== Pseudomonas aeruginosa pagL (Lipid A deacylase PagL) [Q9HVD1] ==

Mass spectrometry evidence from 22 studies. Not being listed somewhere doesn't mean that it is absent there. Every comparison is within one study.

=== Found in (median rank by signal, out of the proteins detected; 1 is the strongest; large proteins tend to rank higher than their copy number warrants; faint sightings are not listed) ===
- cultured cells; #150 of 2700 (17 studies, middle half 120 to 290)
- intracellular in epithelial cells (Pseudomonas aeruginosa with Homo sapiens); #200 of 4200 (1 study)
- pellicle biofilm; #170 of 1800 (1 study)
- cultured cells (Pseudomonas aeruginosa with Pseudomonas phage phiKZ); #790 of 3000 (2 studies, 680 to 900)
- cultured cells (Pseudomonas aeruginosa with Achromobacter xylosoxidans); #480 of 840 (1 study)
- cultured cells (Pseudomonas aeruginosa with Pseudomonas phage WCHPA-P1); #1200 of 3400 (1 study)

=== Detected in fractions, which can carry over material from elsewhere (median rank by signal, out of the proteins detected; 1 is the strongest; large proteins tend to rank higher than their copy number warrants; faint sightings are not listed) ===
- cultured cells, outer membrane; #8 of 490 (1 study)
- cultured cells, membranes; #33 of 430 (1 study)
- cultured cells, extracellular vesicles; #88 of 1500 (2 studies, 23 to 150)

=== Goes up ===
- Pseudomonas aeruginosa cultured in LB medium to early stationary phase; oxaborole-resistant mutant 5 vs wild type: 2.2× (n=4)
- Pseudomonas aeruginosa cultured in LB medium to early stationary phase; oxaborole-resistant mutant 7 vs wild type: 2× (n=4)
- Pseudomonas aeruginosa cultured in LB medium to early stationary phase; oxaborole-resistant mutant 10 vs wild type: 2.1× (n=4)
- Pseudomonas aeruginosa cultured in LB medium to early stationary phase; oxaborole-resistant mutant 11 vs wild type: 2.3× (n=4)

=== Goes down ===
- Pseudomonas aeruginosa UCBPP-PA14 cells in MOPS minimal medium; nutrient-replete growth vs 48 h nitrogen starvation: 3.7× (n=4)

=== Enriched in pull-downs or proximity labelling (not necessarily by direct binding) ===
- total lysate of Pseudomonas aeruginosa PAO1; CyC32yne probe pull-down vs DMSO control pull-down: 53× (n=3)
- streptavidin enrichments of D3 probe-labelled proteins from Pseudomonas aeruginosa PAO1 cells; 20 µM D3 probe enrichment vs DMSO: 14× (n=4)
- streptavidin enrichments of D3 probe-labelled proteins from Pseudomonas aeruginosa PAO1 cells; 50 µM D3 probe enrichment vs DMSO: 31× (n=4)
- streptavidin enrichments of D3 probe-labelled proteins from Pseudomonas aeruginosa PAO1 cells; 100 µM D3 probe enrichment vs DMSO: 70× (n=4)
- streptavidin enrichments of D3 probe-labelled proteins from Pseudomonas aeruginosa PAO1 cells; 10 µM D3 probe enrichment vs DMSO: 12× (n=4)